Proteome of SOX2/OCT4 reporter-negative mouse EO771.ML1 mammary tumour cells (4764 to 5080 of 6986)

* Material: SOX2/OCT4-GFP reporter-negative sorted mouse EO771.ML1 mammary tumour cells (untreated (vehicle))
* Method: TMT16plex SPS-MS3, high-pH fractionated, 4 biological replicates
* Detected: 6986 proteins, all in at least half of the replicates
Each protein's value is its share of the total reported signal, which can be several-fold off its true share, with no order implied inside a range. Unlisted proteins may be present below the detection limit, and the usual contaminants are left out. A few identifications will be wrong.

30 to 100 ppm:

| gene | protein id |
| --- | --- |
| 2410004B18Rik | Q9CWU4 |
| 3110040N11Rik | Q9CRC3 |
| 6030458C11Rik | A0A2I3BRJ4 |
| Aar2 | Q8C161 |
| Abcd1 | P48410 |
| Abhd10 | Q6PE15 |
| Actbl2 | Q8BFZ3 |
| Adam15 | O88839 |
| Adamtsl3 | G3UXC7 |
| Adat3 | Q6PAT0 |
| Adcy3 | Q8VHH7 |
| Ado | Q6PDY2 |
| Agpat3 | Q9D517 |
| Aifm2 | Q8BUE4 |
| Akr1e2 | Q9DCT1 |
| Akt2 | Q3TY95 |
| Ankrd27 | Q3UMR0 |
| Ankrd46 | Q8BTZ5 |
| Ano10 | Q8BH79 |
| Arid5b | Q8BM75 |
| Arl10 | Q9QXJ4 |
| Arl6ip6 | B2RXU3 |
| Arrb1 | J3QNU6 |
| Asf1a | Q9CQE6 |
| Atg4b | A0A0R4J065 |
| Atox1 | O08997 |
| Atp13a3 | Q5XF89 |
| Atp5d | Q4FK74 |
| Atp5mg | Q9CPQ8 |
| Atp6ap1 | Q3UCY7 |
| Atp6ap2 | Q1XID4 |
| Auh | A0A0R4J023 |
| B3glct | Q8BHT6 |
| Babam1 | Q3UI43 |
| Bag4 | A6H6S8 |
| Bckdhb | Q6P3A8 |
| Bet1 | O35623 |
| Brk1 | Q91VR8 |
| Bud13 | Q8R149 |
| C2cd2l | Q80X80 |
| Cabin1 | G3X8Q1 |
| Carhsp1 | Q5M9P7 |
| Cbr4 | Q91VT4 |
| Cbx4 | O55187 |
| Cchcr1 | Q3TWA2 |
| Ccm2 | E0CXR5 |
| Ccnh | Q3UUW5 |
| Ccnl2 | Q9JJA7 |
| Ccp110 | Q7TSH4 |
| Ccpg1 | D3Z7R9 |
| Cd2bp2 | Q69ZP6 |
| Cdan1 | Q8CC12 |
| Cdk14 | O35495 |
| Cdr2l | B2RWR4 |
| Cenpq | A0A1I7Q4A6 |
| Cep110 | B2RXX1 |
| Cep97 | Q9CZ62 |
| Chchd4 | Q8VEA4 |
| Chchd6 | Q91VN4 |
| Clcn7 | Q6RUT9 |
| Cmbl | Q8R1G2 |
| Cmc2 | Q8K199 |
| Cmtr2 | Q8BWQ4 |
| Cnot8 | Q9D8X5 |
| Cnpy3 | Q9DAU1 |
| Col6a2 | Q02788 |
| Commd1 | Q3UGT3 |
| COX1 | A0A286T4B5 |
| Cox5b | P19536 |
| Cox6b1 | P56391 |
| Crip1 | P63254 |
| Ctbs | Q102J0 |
| Cuedc2 | A0A494BAT2 |
| Dad1 | P61804 |
| Dagla | A4FU75 |
| Ddi2 | A2ADY9 |
| Dedd | Q9Z1L3 |
| Dgat1 | Q9Z2A7 |
| Disp2 | Q8CIP5 |
| Dna2 | Q6ZQJ5 |
| Dnajc15 | Q78YY6 |
| Dnajc24 | F7CGC9 |
| Dnase2a | D3Z512 |
| Dpcd | Q8BPA8 |
| Dzip3 | Q7TPV2 |
| Eef1akmt2 | Q9D853 |
| Eef2k | Q8CEC8 |
| Eif4ebp1 | Q60876 |
| Elmo2 | Q8BHL5 |
| Ephb4 | Q8C8K1 |
| Etv6 | Q8CBV1 |
| Exoc6 | Q3U9D6 |
| Exosc8 | Q546F8 |
| Eya3 | P97480 |
| Faah | Q8C541 |
| Fam171a1 | A2ATL0 |
| Fat1 | A0A1L1SQU7 |
| Fblim1 | Q71FD7 |
| Fbxo5 | Q7TSG3 |
| Fbxo6 | Q9QZN4 |
| Fem1b | Q9Z2G0 |
| Fgfr1op2 | Q9CRA9 |
| Fibp | Q9JI19 |
| Fignl1 | Q8BPY9 |
| Flad1 | Q8R123 |
| Flvcr1 | B2RXV4 |
| Frmd8 | Q3UFK8 |
| gag-pro-pol | G4V4Z1 |
| Gm20503 | G3UZK1 |
| Gmppb | Q8BTZ7 |
| Gpalpp1 | Q69ZC8 |
| Grap2 | Q3U0E8 |
| Grk6 | Q792R0 |
| Gsk3a | Q2NL51 |
| Gstt3 | Q99L20 |
| Guk1 | Q64520 |
| Hacd2 | Q9D3B1 |
| Haspin | Q9Z0R0 |
| Hexa | Q3TKF6 |
| Hikeshi | Q9DD02 |
| Hmgcl | P38060 |
| Hvcn1 | Q3U2S8 |
| Ift140 | E9PY46 |
| Irak4 | Q8R4K2 |
| Isg15 | Q4FJR9 |
| Klhdc10 | Q6PAR0 |
| Lancl1 | O89112 |
| Large | Q059X9 |
| Lemd2 | Q6DVA0 |
| Llgl1 | A0A0R4J0S4 |
| Llph | Q9D945 |
| Lmf1 | Q3U3R4 |
| Lmf2 | Q8C3X8 |
| Lpcat1 | Q3TFD2 |
| Lsm1 | Q544C9 |
| Lsm10 | A8Y5G9 |
| Lsm5 | P62322 |
| Mad2l1bp | Q9DCX1 |
| Maged1 | Q3UIL5 |
| Man1a1 | P45700 |
| Mapk3 | Q63844 |
| Marchf6 | Q6ZQ89 |
| Mbip | Q99LQ1 |
| Mbnl3 | Q542D8 |
| Mcfd2 | D0EW11 |
| Meak7 | Q8K0P3 |
| Mettl2 | Q8BMK1 |
| Mfsd10 | Q9D2V8 |
| Micall1 | Q8BGT6 |
| Micos13 | Q8R404 |
| Mnd1 | Q8K396 |
| Mrpl14 | Q9D1I6 |
| Mrpl43 | Q810B1 |
| Mrpl50 | Q8VDT9 |
| Msmo1 | Q9CRA4 |
| Mtfp1 | Q3TI65 |
| Mtfr1l | Q9CWE0 |
| Mtif3 | A4QMQ0 |
| Mtrf1l | Q8BJU9 |
| Nab2 | Q3TBL2 |
| Nd5 | B9V1K9 |
| Ndufs5 | B1ARW4 |
| Nek1 | B2RXQ4 |
| Nfyb | D3Z723 |
| Ngrn | Q99KS2 |
| Nol12 | Q8BG17 |
| Nol7 | Q9D7Z3 |
| Notch1 | Q01705 |
| Nr5a1 | P33242 |
| Nras | Q3TMF4 |
| Nrbf2 | Q8VCQ3 |
| Nt5dc2 | A0A2I3BR81 |
| Ntpcr | Q9CQA9 |
| Nudt19 | P11930 |
| Nxt1 | Q9QZV9 |
| Oaf | Q8QZR4 |
| Ofd1 | A2AEG2 |
| Oxa1l | Q3TC56 |
| Oxnad1 | Q8VE38 |
| P2rx4 | Q3UCX4 |
| P3h3 | Q8CG70 |
| Pam | E9Q704 |
| Pcif1 | Q542C3 |
| Pcmt1 | E0CYV0 |
| Pdcd4 | Q61823 |
| Pde6d | Q3URU9 |
| Pex11b | Q9Z210 |
| Pex16 | Q91XC9 |
| Phf20 | Q6PAR7 |
| Phka1 | A2AI89 |
| Pias4 | Q3UGQ2 |
| Pigt | Q3U5R2 |
| Pik3cb | Q8BTI9 |
| Pmm1 | O35621 |
| Pmvk | D3YXP6 |
| Pole2 | Q3TA87 |
| Polr2d | Q9D7M8 |
| Ppp1r14b | Q62084 |
| Ppp1r8 | Q8R3G1 |
| Ppp2r5e | Q61151 |
| Ppp3r1 | Q63810 |
| Ppt1 | Q8VBX5 |
| Prdm10 | A0A1L1SRM4 |
| Prkd3 | Q8K1Y2 |
| Prpf38a | B2RTE3 |
| Prr3 | Q811B5 |
| Psmf1 | A2AU35 |
| Pstpip1 | A0A0R4J0P5 |
| Ptges | Q3UDM3 |
| Ptms | Q66JR8 |
| Pttg1ip | Q8R143 |
| Pusl1 | A2ADA5 |
| R3hcc1l | Q8BJM3 |
| Rab33b | Q3TCY0 |
| Rab3d | Q543Q4 |
| Rab4b | Q4V9W8 |
| Rab6b | Q0PD53 |
| Rabepk | Q8VCH5 |
| Rabl3 | Q9D4V7 |
| Raet1d | Q9JI58 |
| Ralbp1 | Q62172 |
| Rapgef1 | Q3UHC1 |
| Rasal2 | E9PW37 |
| Rbis | A0A087WNL9 |
| Rbm20 | Q3UQS8 |
| Rcc1l | Q9CYF5 |
| Rdh13 | Q8CEE7 |
| Rdh14 | Q9ERI6 |
| Rel | A4QPD3 |
| Rfwd2 | B2RXW4 |
| Riok3 | Q9DBU3 |
| Rlim | Q9WTV7 |
| Rnf216 | P58283 |
| Rnf24 | Q4VA59 |
| Rnf25 | E9Q446 |
| Rnf34 | Q99KR6 |
| Rplp1 | Q58E35 |
| Rps21 | Q9CQR2 |
| Rrp36 | A0A3B2WB30 |
| S100a4 | A0A0G2JGD2 |
| Samd4b | G5E8A7 |
| Satb2 | H3BKH3 |
| Scnm1 | A0A0R4J262 |
| Septin5 | Q9Z2Q6 |
| Serpine1 | G5E899 |
| Six4 | Q61321 |
| Slc19a1 | Q542F3 |
| Slc35b2 | Q91ZN5 |
| Slfn5 | A0A1G5SK44 |
| Snrnp27 | Q8K194 |
| Snrpd1 | P62315 |
| Spata2 | Q8K004 |
| Spg21 | A2RT57 |
| Spout1 | Q3UHX9 |
| Sppl2b | Q3TD49 |
| Spryd3 | Q3UIZ3 |
| Srxn1 | Q9D975 |
| Steap2 | D3Z1C4 |
| Stk11ip | Q3TAA7 |
| Stx2 | Q00262 |
| Sufu | Q9Z0P7 |
| Synj2 | F8WHD8 |
| Taf1c | Q6PDZ2 |
| Taf3 | A2ASY1 |
| Tbc1d2 | B1AVH7 |
| Thoc7 | Q7TMY4 |
| Thtpa | Q8JZL3 |
| Timm9 | Q9WV98 |
| Timp2 | Q6PI17 |
| Tinagl1 | Q99JR5 |
| Tmem176a | Q9DCS1 |
| Tmem194 | Q3V0Q3 |
| Tmem259 | Q8CIV2 |
| Tmem33 | A0A0R4J1Z3 |
| Tnfaip8 | Q921Z5 |
| Tnfrsf10b | Q9QZM4 |
| Tollip | Q9QZ06 |
| Trappc2l | Q9JME7 |
| Trappc3 | Q3U9K9 |
| Trim3 | Q3TDT0 |
| Trpm7 | B9EK83 |
| Tsc22d1 | D3Z0V7 |
| Tsta3 | Q5HZI6 |
| Ttc12 | Q8BW49 |
| Tti1 | Q91V83 |
| Ttk | P35761 |
| Tuba8 | Q9JJZ2 |
| Txndc15 | Q6P6J9 |
| Txnrd3 | Q99MD6 |
| Ube2e1 | P52482 |
| Ubl5 | E0CYW1 |
| Uqcc | A6PWX9 |
| Usp32 | F8VPZ3 |
| Utp23 | Q9CX11 |
| Uxs1 | Q91XL3 |
| Vamp7 | P70280 |
| Vps51 | Q3UVL4 |
| Vti1a | O89116 |
| Wdr37 | Q8CBE3 |
| Wdr41 | Q3UDP0 |
| Wdr45b | Q9CR39 |
| Wdr59 | Q8C0M0 |
| Wdr74 | Q8VCG3 |
| Wdr83 | D6RGR4 |
| Wdr89 | Q9D0R9 |
| Yeats2 | Q3TUF7 |
| Yeats4 | Q9CR11 |
| Yipf1 | A2A8S2 |
| Zbtb2 | Q69ZI2 |
| Zbtb7a | O88939 |
| Zc3h7b | F8VPP8 |
| Zcchc17 | Q3TT47 |
| Zdhhc6 | Q9CPV7 |
| Zfand5 | O88878 |
| Zfand6 | Q9DCH6 |
| Znf516 | Q7TSH3 |
| Znhit3 | Q9CQK1 |